## VIT_03s0038g00750 (Ubiquitin fusion degradation protein 1-like), Vitis vinifera [D7U5G4]

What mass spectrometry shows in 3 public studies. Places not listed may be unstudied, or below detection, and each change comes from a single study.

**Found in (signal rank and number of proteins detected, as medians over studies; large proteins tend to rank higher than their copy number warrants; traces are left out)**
  berry skin; no. 640 of 1000 (1 study)
  berry skin (Vitis vinifera with Vitis berlandieri with Vitis riparia); no. 660 of 1000 (1 study)
  leaf petiole (Vitis vinifera with Grapevine red blotch virus); no. 1700 of 4000 (1 study)
  leaf petiole; no. 1900 of 3900 (1 study)
  leaf (Vitis vinifera with Grapevine red blotch virus); no. 1500 of 2400 (1 study)
  leaf; no. 1500 of 2300 (1 study)

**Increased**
  post-veraison vs pre-veraison, in berry mesocarp of Niagara Rosada grapevine: 1.5-fold (n=3)